# Nfkb1 (Nuclear factor NF-kappa-B p105 subunit), Rattus norvegicus

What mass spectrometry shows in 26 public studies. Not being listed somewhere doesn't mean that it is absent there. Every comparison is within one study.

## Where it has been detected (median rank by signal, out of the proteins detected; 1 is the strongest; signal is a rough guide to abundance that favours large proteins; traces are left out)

* NR8383 cells | #1500 of 6000 (1 study)
* thymus | #1400 of 3800 (1 study)
* lung | #2000 of 7600 (2 studies, 1400 to 2700)
* neurointermediate lobe of pituitary | #2200 of 7400 (2 studies, 2200 to 2300)
* heart | #2600 of 6700 (1 study)
* left atrium | #2500 of 5600 (1 study)
* right atrium | #2600 of 5700 (1 study)
* R28 cells | #2200 of 4200 (1 study)
* INS-1 832/13 cells | #2000 of 3200 (1 study)
* right ventricle | #2600 of 5300 (1 study)
* left ventricle | #2600 of 5400 (1 study)
* cardiomyocytes | #3000 of 5500 (1 study)
* lateral septum | #2500 of 3800 (1 study)
* Sertoli cells | #2800 of 4400 (1 study)
* bone marrow mesenchymal stromal cells | #3700 of 7300 (1 study)
* INS-1E cells | #4600 of 10000 (1 study)
* INS-1 cells | #3300 of 5000 (1 study)
* submandibular gland | #3200 of 4700 (1 study)
* glomerulus | #3800 of 6200 (1 study)
* spinal cord | #4200 of 6700 (2 studies, 4200 to 4300)
* kidney tubules | #4100 of 5900 (1 study)
* cultured neuronal cells | #4300 of 6300 (1 study)
* frontal cortex | #4600 of 6700 (1 study)

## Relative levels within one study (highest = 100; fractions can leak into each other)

* microvascular fragment spheroids 100, angiotumoroids 53, tumor cell spheroids 44
* fractions of INS-1E cells: cytoplasm 100, whole 41, nucleus 12, membranes 10

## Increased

* membrane-enriched fraction of rat L6 myoblast cell line differentiated into myotubes; 1 day of differentiation vs undifferentiated myoblasts: 1.3-fold (n=3)
* membrane-enriched fraction of rat L6 myoblast cell line differentiated into myotubes; 3 days of differentiation vs undifferentiated myoblasts: 1.7-fold (n=3)
* membrane-enriched fraction of rat L6 myoblast cell line differentiated into myotubes; 7-day myotubes vs undifferentiated myoblasts: 1.8-fold (n=3)
* rat RCS chondrosarcoma cells; Torin1 vs untreated, Fam134a knockout: 1.6-fold (n=4)

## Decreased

* angiotumoroids of primary rat breast tumor cells co-cultured with adipose-derived microvascular fragments in low-attachment culture vs spheroids of rat adipose-derived microvascular fragments grown in low-attachment culture; angiotumoroid (tumor cells plus microvascular fragments) vs microvascular fragment spheroid: 1.9-fold (n=4)
* rat RCS chondrosarcoma cells; Torin1 vs untreated, wild type: 1.7-fold (n=4)

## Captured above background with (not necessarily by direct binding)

* immunoprecipitates from cultured rat cardiomyocytes; vinculin pull-down vs IgG control: quantified only in Vinculin IP (n=3)

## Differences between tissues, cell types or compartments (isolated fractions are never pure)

* Rattus norvegicus INS-1E cells; cytoplasm vs total lysate: 1.7-fold higher (n=3)
* Rattus norvegicus INS-1E cells; membrane fraction vs total lysate: 4.4-fold lower (n=3)
* Rattus norvegicus INS-1E cells; nucleus vs total lysate: 3.6-fold lower (n=3)
* Rattus norvegicus; lung vs kidney: 2.2-fold higher (n=4)